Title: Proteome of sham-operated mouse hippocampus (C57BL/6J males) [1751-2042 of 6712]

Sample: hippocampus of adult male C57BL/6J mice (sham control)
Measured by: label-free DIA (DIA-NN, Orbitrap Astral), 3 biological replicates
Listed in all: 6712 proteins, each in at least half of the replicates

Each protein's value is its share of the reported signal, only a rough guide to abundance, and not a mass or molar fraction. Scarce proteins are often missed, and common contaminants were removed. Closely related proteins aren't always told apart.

Gene	Protein id	Protein name	Share (ppm)	Detected in
Brsk1	Q5RJI5	Serine/threonine-protein kinase BRSK1	70	3/3
Ckap5	A2AGT5	Cytoskeleton-associated protein 5	70	3/3
Eif3f	Q9DCH4	Eukaryotic translation initiation factor 3 subunit F	70	3/3
Rars1	Q9D0I9	Arginine--tRNA ligase, cytoplasmic	70	3/3
Wipi2	Q80W47	WD repeat domain phosphoinositide-interacting protein 2	70	3/3
C1qc	Q02105	Complement C1q subcomponent subunit C	70	3/3
Eif3j1	Q3UGC7	Eukaryotic translation initiation factor 3 subunit J-A	70	3/3
Aamdc	Q8R0P4	Mth938 domain-containing protein	70	3/3
Nav1	Q8CH77	Neuron navigator 1	70	3/3
Tomm34	Q9CYG7	Mitochondrial import receptor subunit TOM34	70	3/3
Ftl1	P29391	Ferritin light chain 1	70	3/3
Lnpk	Q7TQ95	Endoplasmic reticulum junction formation protein lunapark	70	3/3
Prrt2	E9PUL5	Proline-rich transmembrane protein 2	70	3/3
Gpc1	Q9QZF2	Glypican-1	70	3/3
Sorbs1	Q62417	Sorbin and SH3 domain-containing protein 1	70	3/3
H1-5	P43276	Histone H1.5	70	3/3
Uba2	Q9Z1F9	SUMO-activating enzyme subunit 2	70	3/3
Znf207	Q9JMD0	BUB3-interacting and GLEBS motif-containing protein ZNF207	70	3/3
Coasy	Q9DBL7	Bifunctional coenzyme A synthase	70	3/3
Kif5c	P28738	Kinesin heavy chain isoform 5C	70	3/3
Dcps	Q9DAR7	m7GpppX diphosphatase	70	3/3
Smchd1	Q6P5D8	Structural maintenance of chromosomes flexible hinge domain-containing protein 1	70	3/3
Bcl2l13	P59017	Bcl-2-like protein 13	70	3/3
Csnk1g3	Q8C4X2	Casein kinase I isoform gamma-3	70	3/3
Dnajc3	Q91YW3	DnaJ homolog subfamily C member 3	70	3/3
Ggct	Q9D7X8	Gamma-glutamylcyclotransferase	69	3/3
Carmil2	Q3V3V9	Capping protein, Arp2/3 and myosin-I linker protein 2	69	3/3
Dnaja3	Q99M87	DnaJ homolog subfamily A member 3, mitochondrial	69	3/3
Mthfd1l	Q3V3R1	Monofunctional C1-tetrahydrofolate synthase, mitochondrial	69	3/3
Tmem33	Q9CR67	Transmembrane protein 33	69	3/3
Gng3	P63216	Guanine nucleotide-binding protein G(I)/G(S)/G(O) subunit gamma-3	69	3/3
Ndufa1	O35683	NADH dehydrogenase [ubiquinone] 1 alpha subcomplex subunit 1	69	3/3
Rpl28	P41105	Large ribosomal subunit protein eL28	69	3/3
Slc6a7	Q6PGE7	Sodium-dependent proline transporter	69	3/3
Tecpr1	Q80VP0	Tectonin beta-propeller repeat-containing protein 1	69	3/3
Arpin	Q9D0A3	Arpin	69	3/3
Prelp	Q9JK53	Prolargin	69	3/3
Pcp4	P63054	Calmodulin regulator protein PCP4	69	3/3
Hmox2	O70252	Heme oxygenase 2	68	3/3
Kctd16	Q5DTY9	BTB/POZ domain-containing protein KCTD16	68	3/3
Exoc5	Q3TPX4	Exocyst complex component 5	68	3/3
Grin2a	P35436	Glutamate receptor ionotropic, NMDA 2A	68	3/3
Shmt2	Q9CZN7	Serine hydroxymethyltransferase, mitochondrial	68	3/3
Ptprs	B0V2N1	Receptor-type tyrosine-protein phosphatase S	68	3/3
Elmo2	Q8BHL5	Engulfment and cell motility protein 2	68	3/3
Ube2v1	Q9CZY3	Ubiquitin-conjugating enzyme E2 variant 1	68	3/3
Acad9	Q8JZN5	Complex I assembly factor ACAD9, mitochondrial	68	3/3
Hpx	Q91X72	Hemopexin	68	3/3
Tra2b	P62996	Transformer-2 protein homolog beta	68	3/3
Kif5a	P33175	Kinesin heavy chain isoform 5A	68	3/3
Strn	O55106	Striatin	68	3/3
Clvs1	Q9D4C9	Clavesin-1	68	3/3
Timm13	P62075	Mitochondrial import inner membrane translocase subunit Tim13	68	3/3
Rabl6	Q5U3K5	Rab-like protein 6	68	3/3
Slc25a51	Q5HZI9	Mitochondrial nicotinamide adenine dinucleotide transporter SLC25A51	68	3/3
Glrx	Q9QUH0	Glutaredoxin-1	68	3/3
Picalm	Q7M6Y3	Phosphatidylinositol-binding clathrin assembly protein	68	3/3
Champ1	Q8K327	Chromosome alignment-maintaining phosphoprotein 1	68	3/3
Slc1a4	O35874	Neutral amino acid transporter A	68	3/3
Rpl18a	P62717	Large ribosomal subunit protein eL20	67	3/3
Dek	Q7TNV0	Protein DEK	67	3/3
Ufc1	Q9CR09	Ubiquitin-fold modifier-conjugating enzyme 1	67	3/3
Serbp1	Q9CY58	SERPINE1 mRNA-binding protein 1	67	3/3
Avl9	Q80U56	Late secretory pathway protein AVL9 homolog	67	3/3
Praf2	Q9JIG8	PRA1 family protein 2	67	3/3
Wdr37	Q8CBE3	WD repeat-containing protein 37	67	3/3
Tpd52	Q62393	Tumor protein D52	67	3/3
H2bc21/H2bc26/H2bu2	Q64524	Histone H2B type 2-E	67	3/3
Acsf2	Q8VCW8	Medium-chain acyl-CoA ligase ACSF2, mitochondrial	67	3/3
Cdv3	Q4VAA2	Protein CDV3	67	3/3
Arhgef7	Q9ES28	Rho guanine nucleotide exchange factor 7	67	3/3
Acaa1a	Q921H8	3-ketoacyl-CoA thiolase A, peroxisomal	67	3/3
Bckdhb	Q6P3A8	2-oxoisovalerate dehydrogenase subunit beta, mitochondrial	67	3/3
Nrn1	Q8CFV4	Neuritin	67	3/3
Igkc	P01837	Immunoglobulin kappa constant	67	3/3
Gcdh	Q60759	Glutaryl-CoA dehydrogenase, mitochondrial	66	3/3
Parp1	P11103	Poly [ADP-ribose] polymerase 1	66	3/3
Atp6v1g1	Q9CR51	V-type proton ATPase subunit G 1	66	3/3
Rnps1	Q99M28	RNA-binding protein with serine-rich domain 1	66	3/3
Prpf8	Q99PV0	Pre-mRNA-processing-splicing factor 8	66	3/3
Inpp1	P49442	Inositol polyphosphate 1-phosphatase	66	3/3
Gorasp2	Q99JX3	Golgi reassembly-stacking protein 2	66	3/3
Iscu	Q9D7P6	Iron-sulfur cluster assembly enzyme ISCU	66	3/3
Rnmt	Q9D0L8	mRNA cap guanine-N(7) methyltransferase	66	3/3
Cfap298	Q8BL95	Cilia- and flagella-associated protein 298	66	3/3
Pdpk1	Q9Z2A0	3-phosphoinositide-dependent protein kinase 1	66	3/3
Lamp1	P11438	Lysosome-associated membrane glycoprotein 1	66	3/3
Usp7	Q6A4J8	Ubiquitin carboxyl-terminal hydrolase 7	66	3/3
RTRAF	Q9CQE8	RNA transcription, translation and transport factor protein	66	3/3
Strip1	Q8C079	Striatin-interacting protein 1	66	3/3
Hsdl1	Q8BTX9	Inactive hydroxysteroid dehydrogenase-like protein 1	66	3/3
Nit1	Q8VDK1	Deaminated glutathione amidase	66	3/3
Flna	Q8BTM8	Filamin-A	66	3/3
Rps5	P97461	Small ribosomal subunit protein uS7	65	3/3
Tusc2	Q9WVF8	Tumor suppressor candidate 2	65	3/3
Mif	P34884	Macrophage migration inhibitory factor	65	3/3
Rnf14	Q9JI90	E3 ubiquitin-protein ligase RNF14	65	3/3
Mprip	P97434	Myosin phosphatase Rho-interacting protein	65	3/3
Fxyd6	Q9D164	FXYD domain-containing ion transport regulator 6	65	3/3
Wdr48	Q8BH57	WD repeat-containing protein 48	65	3/3
Syn3	Q8JZP2	Synapsin-3	65	3/3
Acadvl	P50544	Very long-chain specific acyl-CoA dehydrogenase, mitochondrial	65	3/3
Nagk	Q9QZ08	N-acetyl-D-glucosamine kinase	65	3/3
Prune1	Q8BIW1	Exopolyphosphatase PRUNE1	65	3/3
Pgrmc2	Q80UU9	Membrane-associated progesterone receptor component 2	65	3/3
Celf1	P28659	CUGBP Elav-like family member 1	65	3/3
Dhx15	O35286	ATP-dependent RNA helicase DHX15	65	3/3
Ppp6c	Q9CQR6	Serine/threonine-protein phosphatase 6 catalytic subunit	65	3/3
Rpl9	P51410	Large ribosomal subunit protein uL6	65	3/3
Aplp1	Q03157	Amyloid beta precursor like protein 1	65	3/3
Tsfm	Q9CZR8	Elongation factor Ts, mitochondrial	65	3/3
Bzw1	Q9CQC6	eIF5-mimic protein 2	64	3/3
Aldh4a1	Q8CHT0	Delta-1-pyrroline-5-carboxylate dehydrogenase, mitochondrial	64	3/3
Osbp	Q3B7Z2	Oxysterol-binding protein 1	64	3/3
Relch	Q148V7	RAB11-binding protein RELCH	64	3/3
Itm2b	O89051	Integral membrane protein 2B	64	3/3
Eif3l	Q8QZY1	Eukaryotic translation initiation factor 3 subunit L	64	3/3
Chmp1a	Q921W0	Charged multivesicular body protein 1a	64	3/3
Cep170	Q6A065	Centrosomal protein of 170 kDa	64	3/3
Btbd17	Q9DB72	BTB/POZ domain-containing protein 17	64	3/3
Snx5	Q9D8U8	Sorting nexin-5	64	3/3
Htra2	Q9JIY5	Serine protease HTRA2, mitochondrial	64	3/3
Mapk8ip3	Q9ESN9	C-Jun-amino-terminal kinase-interacting protein 3	64	3/3
Serpina1a/Serpina1c	P07758	Alpha-1-antitrypsin 1-1	64	3/3
Inpp4a	Q9EPW0	Inositol polyphosphate-4-phosphatase type I A	64	3/3
Oplah	Q8K010	5-oxoprolinase	64	3/3
Copb2	O55029	Coatomer subunit beta'	64	3/3
Sdcbp	O08992	Syntenin-1	64	3/3
Fgg	Q8VCM7	Fibrinogen gamma chain	64	3/3
Rab3gap1	Q80UJ7	Rab3 GTPase-activating protein catalytic subunit	63	3/3
Eif3e	P60229	Eukaryotic translation initiation factor 3 subunit E	63	3/3
Tcf12	Q61286	Transcription factor 12	63	3/3
Rab23	P35288	Ras-related protein Rab-23	63	3/3
Rpl32	P62911	Large ribosomal subunit protein eL32	63	3/3
Pip4k2a	O70172	Phosphatidylinositol 5-phosphate 4-kinase type-2 alpha	63	3/3
Acyp2	P56375	Acylphosphatase-2	63	3/3
Slc25a1	Q8JZU2	Tricarboxylate transport protein, mitochondrial	63	3/3
Gclc	P97494	Glutamate--cysteine ligase catalytic subunit	63	3/3
Mtfr1l	Q9CWE0	Mitochondrial fission regulator 1-like	63	3/3
Snx1	Q9WV80	Sorting nexin-1	63	3/3
Kalrn	A2CG49	Kalirin	62	3/3
Ppfia2	Q8BSS9	Liprin-alpha-2	62	3/3
Oga	Q9EQQ9	Protein O-GlcNAcase	62	3/3
Gclm	O09172	Glutamate--cysteine ligase regulatory subunit	62	3/3
Fhl1	P97447	Four and a half LIM domains protein 1	62	3/3
Thrap3	Q569Z6	Thyroid hormone receptor-associated protein 3	62	3/3
Fkbp3	Q62446	Peptidyl-prolyl cis-trans isomerase FKBP3	62	3/3
Ube2i	P63280	SUMO-conjugating enzyme UBC9	62	3/3
Mrps34	Q9JIK9	Small ribosomal subunit protein mS34	62	3/3
Eif4a3	Q91VC3	Eukaryotic initiation factor 4A-III	62	3/3
Reep5	G3X8R0	Receptor accessory protein 5	62	3/3
Camkk2	Q8C078	Calcium/calmodulin-dependent protein kinase kinase 2	62	3/3
Dock5	B2RY04	Dedicator of cytokinesis protein 5	62	3/3
Plg	P20918	Plasminogen	62	3/3
Scrg1	O88745	Scrapie-responsive protein 1	62	3/3
Xpo7	Q9EPK7	Exportin-7	62	3/3
Phpt1	Q9DAK9	14 kDa phosphohistidine phosphatase	62	3/3
Tmem126a	Q9D8Y1	Transmembrane protein 126A	62	3/3
Adgrl1	Q80TR1	Adhesion G protein-coupled receptor L1	62	3/3
Syt2	P46097	Synaptotagmin-2	62	3/3
Cyp46a1	Q9WVK8	Cholesterol 24-hydroxylase	62	3/3
Nudt21	Q9CQF3	Cleavage and polyadenylation specificity factor subunit 5	61	3/3
Erlin2	Q8BFZ9	Erlin-2	61	3/3
Lars1	Q8BMJ2	Leucine--tRNA ligase, cytoplasmic	61	3/3
Mpc2	Q9D023	Mitochondrial pyruvate carrier 2	61	3/3
Osbpl8	B9EJ86	Oxysterol-binding protein-related protein 8	61	3/3
Sik3	Q6P4S6	Serine/threonine-protein kinase SIK3	61	3/3
Katnb1	Q8BG40	Katanin p80 WD40 repeat-containing subunit B1	61	3/3
Pitpnm1	O35954	Membrane-associated phosphatidylinositol transfer protein 1	61	3/3
Copb1	Q9JIF7	Coatomer subunit beta	61	3/3
Eif6	O55135	Eukaryotic translation initiation factor 6	61	3/3
Sco1	Q5SUC9	Protein SCO1 homolog, mitochondrial	61	3/3
Exoc3	Q6KAR6	Exocyst complex component 3	61	3/3
Gabra5	Q8BHJ7	Gamma-aminobutyric acid receptor subunit alpha-5	61	3/3
Timm44	O35857	Mitochondrial import inner membrane translocase subunit TIM44	61	3/3
Dhrs4	Q99LB2	Dehydrogenase/reductase SDR family member 4	61	3/3
Sema4a	Q62178	Semaphorin-4A	61	3/3
Api5	O35841	Apoptosis inhibitor 5	61	3/3
Snu13	Q9D0T1	NHP2-like protein 1	61	3/3
Iqgap2	Q3UQ44	Ras GTPase-activating-like protein IQGAP2	61	3/3
Cept1	Q8BGS7	Choline/ethanolaminephosphotransferase 1	61	3/3
Vars1	Q9Z1Q9	Valine--tRNA ligase	61	3/3
Shank3	Q4ACU6	SH3 and multiple ankyrin repeat domains protein 3	61	3/3
Shfl	Q8CAK3	Shiftless antiviral inhibitor of ribosomal frameshifting protein homolog	61	3/3
Agl	F8VPN4	Glycogen debranching enzyme	61	3/3
Strn3	Q9ERG2	Striatin-3	60	3/3
Ddx42	Q810A7	ATP-dependent RNA helicase DDX42	60	3/3
Surf4	Q64310	Surfeit locus protein 4	60	3/3
Lsm8	Q6ZWM4	U6 snRNA-associated Sm-like protein LSm8	60	3/3
Pten	O08586	Phosphatidylinositol 3,4,5-trisphosphate 3-phosphatase and dual-specificity protein phosphatase PTEN	60	3/3
Cr1l	Q64735	Complement component receptor 1-like protein	60	3/3
Synj2bp	Q9D6K5	Synaptojanin-2-binding protein	60	3/3
Qki	Q9QYS9	KH domain-containing RNA-binding protein QKI	60	3/3
Nup93	Q8BJ71	Nuclear pore complex protein Nup93	60	3/3
Bri3bp	Q8BXV2	BRI3-binding protein	60	3/3
Dlgap4	B1AZP2	Disks large-associated protein 4	60	3/3
Fam234a	Q8C0Z1	Protein FAM234A	60	3/3
Vwa5a	Q99KC8	von Willebrand factor A domain-containing protein 5A	60	3/3
Grm5	Q3UVX5	Metabotropic glutamate receptor 5	60	3/3
Impdh2	P24547	Inosine-5'-monophosphate dehydrogenase 2	60	3/3
Dlgap2	Q8BJ42	Disks large-associated protein 2	60	3/3
Eml2	Q7TNG5	Echinoderm microtubule-associated protein-like 2	60	3/3
Grik2	P39087	Glutamate receptor ionotropic, kainate 2	60	3/3
Hmgcs1	Q8JZK9	Hydroxymethylglutaryl-CoA synthase, cytoplasmic	60	3/3
Fkbp1b	Q9Z2I2	Peptidyl-prolyl cis-trans isomerase FKBP1B	60	3/3
Slk	O54988	STE20-like serine/threonine-protein kinase	60	3/3
Pak3	Q61036	Serine/threonine-protein kinase PAK 3	60	3/3
Kgd4	Q9CQX8	Alpha-ketoglutarate dehydrogenase component 4	60	3/3
Rgs14	P97492	Regulator of G-protein signaling 14	59	3/3
Ajm1	A2AJA9	Apical junction component 1 homolog	59	3/3
Snrnp70	Q62376	U1 small nuclear ribonucleoprotein 70 kDa	59	3/3
Unc13a	Q4KUS2	Protein unc-13 homolog A	59	3/3
Sec61b	Q9CQS8	Protein transport protein Sec61 subunit beta	59	3/3
Nav3	Q80TN7	Neuron navigator 3	59	3/3
Fga	E9PV24	Fibrinogen alpha chain	59	3/3
Rasgrf1	P27671	Ras-specific guanine nucleotide-releasing factor 1	59	3/3
Anxa3	O35639	Annexin A3	59	3/3
Mpp1	P70290	55 kDa erythrocyte membrane protein	59	3/3
Dnajc8	Q6NZB0	DnaJ homolog subfamily C member 8	59	3/3
Ubl4a	P21126	Ubiquitin-like protein 4A	59	3/3
Ociad1	Q9CRD0	OCIA domain-containing protein 1	59	3/3
Sbds	P70122	Ribosome maturation protein SBDS	59	3/3
Nipsnap3b	Q9CQE1	Protein NipSnap homolog 3B	59	3/3
Eps15l1	Q60902	Epidermal growth factor receptor substrate 15-like 1	59	3/3
Hkdc1	Q91W97	Hexokinase HKDC1	59	2/3
Rab3gap2	Q8BMG7	Rab3 GTPase-activating protein non-catalytic subunit	59	3/3
Nck1	Q99M51	SH2/SH3 adapter protein Nck1	59	3/3
Mfn2	Q80U63	Mitofusin-2	59	3/3
Sacm1l	Q9EP69	Phosphatidylinositol-3-phosphatase SAC1	59	3/3
Copa	Q8CIE6	Coatomer subunit alpha	59	3/3
Cntnap4	Q99P47	Contactin-associated protein-like 4	59	3/3
Kng1	O08677	Kininogen-1	59	3/3
Gucy1b1	O54865	Guanylate cyclase soluble subunit beta-1	59	3/3
Srsf5	O35326	Serine/arginine-rich splicing factor 5	59	3/3
Snph	Q80U23	Syntaphilin	58	3/3
Fn3k	Q9ER35	Fructosamine-3-kinase	58	3/3
Vps45	P97390	Vacuolar protein sorting-associated protein 45	58	3/3
Ablim1	Q8K4G5	Actin-binding LIM protein 1	58	3/3
Hacd3	Q8K2C9	Very-long-chain (3R)-3-hydroxyacyl-CoA dehydratase 3	58	3/3
Bag6	Q9Z1R2	Large proline-rich protein BAG6	58	3/3
Cmtm4	Q8CJ61	CKLF-like MARVEL transmembrane domain-containing protein 4	58	3/3
Fam177a1	Q8BR63	Protein FAM177A1	58	3/3
Hdhd3	Q9CYW4	Haloacid dehalogenase-like hydrolase domain-containing protein 3	58	3/3
Hint3	Q9CPS6	Adenosine 5'-monophosphoramidase HINT3	58	3/3
Serpinb1a	Q9D154	Leukocyte elastase inhibitor A	58	3/3
Padi2	Q08642	Protein-arginine deiminase type-2	58	3/3
Papss1	Q60967	Bifunctional 3'-phosphoadenosine 5'-phosphosulfate synthase 1	58	3/3
Psma2	P49722	Proteasome subunit alpha type-2	58	3/3
Fubp3	A2AJ72	Far upstream element (FUSE) binding protein 3	58	3/3
Pycr3	Q9DCC4	Pyrroline-5-carboxylate reductase 3	58	3/3
Btbd8	D3YUB6	BTB/POZ domain-containing protein 8	58	3/3
Vps53	Q8CCB4	Vacuolar protein sorting-associated protein 53 homolog	58	3/3
Vps50	Q8CI71	Syndetin	58	3/3
Fxr1	Q61584	RNA-binding protein FXR1	58	3/3
Dip2a	Q8BWT5	Disco-interacting protein 2 homolog A	58	3/3
Eea1	Q8BL66	Early endosome antigen 1	58	3/3
Pkp4	Q68FH0	Plakophilin-4	58	3/3
Cpne1	Q8C166	Copine-1	58	3/3
Elfn2	Q68FM6	Protein phosphatase 1 regulatory subunit 29	57	3/3
Isca1	Q9D924	Iron-sulfur cluster assembly 1 homolog, mitochondrial	57	3/3
Cbr4	Q91VT4	3-oxoacyl-[acyl-carrier-protein] reductase	57	3/3
Hsd17b4	P51660	Peroxisomal multifunctional enzyme type 2	57	3/3
Rab4a	P56371	Ras-related protein Rab-4A	57	3/3
Afdn	Q9QZQ1	Afadin	57	3/3
Grin2b	Q01097	Glutamate receptor ionotropic, NMDA 2B	57	3/3
Ccar2	Q8VDP4	Cell cycle and apoptosis regulator protein 2	57	3/3
Chordc1	Q9D1P4	Cysteine and histidine-rich domain-containing protein 1	57	3/3
Sgsm1	Q8BPQ7	Small G protein signaling modulator 1	57	3/3
Iqsec3	Q3TES0	IQ motif and SEC7 domain-containing protein 3	57	3/3
Cep170b	Q80U49	Centrosomal protein of 170 kDa protein B	57	3/3
Cdc42bpb	Q7TT50	Serine/threonine-protein kinase MRCK beta	57	3/3
Map7d2	A2AG50	MAP7 domain-containing protein 2	57	3/3
Homer3	Q99JP6	Homer protein homolog 3	57	3/3
Adcy9	P51830	Adenylate cyclase type 9	57	3/3
Golga2	Q921M4	Golgin subfamily A member 2	57	3/3
Vac14	Q80WQ2	Protein VAC14 homolog	57	3/3
Vps52	Q8C754	Vacuolar protein sorting-associated protein 52 homolog	57	3/3
Atp9a	O70228	Probable phospholipid-transporting ATPase IIA	57	3/3
Plch2	A2AP18	1-phosphatidylinositol 4,5-bisphosphate phosphodiesterase eta-2	57	3/3
Frrs1l	B1AXV0	DOMON domain-containing protein FRRS1L	57	3/3
Ckap4	Q8BMK4	Cytoskeleton-associated protein 4	57	3/3
Rnf214	Q8BFU3	RING finger protein 214	57	3/3
Drg2	Q9QXB9	Developmentally-regulated GTP-binding protein 2	57	3/3
Specc1	Q5SXY1	Cytospin-B	57	3/3
Ttyh3	Q6P5F7	Protein tweety homolog 3	56	3/3
Kctd4	Q9D7X1	BTB/POZ domain-containing protein KCTD4	56	3/3
Tmem11	Q8BK08	Transmembrane protein 11, mitochondrial	56	3/3
Kcnip4	Q6PHZ8	Kv channel-interacting protein 4	56	3/3
Gstk1	Q9DCM2	Glutathione S-transferase kappa 1	56	3/3
Etf1	Q8BWY3	Eukaryotic peptide chain release factor subunit 1	56	3/3
Gdpd1	Q9CRY7	Lysophospholipase D GDPD1	56	3/3
Mtatp8	P03930	ATP synthase F(0) complex subunit 8	56	3/3